# E3 ubiquitin-protein ligase TOM1-like (B11B22.010) in Neurospora crassa

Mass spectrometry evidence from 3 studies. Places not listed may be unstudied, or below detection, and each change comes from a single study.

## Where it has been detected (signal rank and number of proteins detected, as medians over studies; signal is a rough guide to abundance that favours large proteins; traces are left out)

  mycelium; rank 56 of 3600 (1 study)
  conidia; rank 110 of 3600 (1 study)
  cultured cells; rank 570 of 3200 (2 studies, 340 to 800)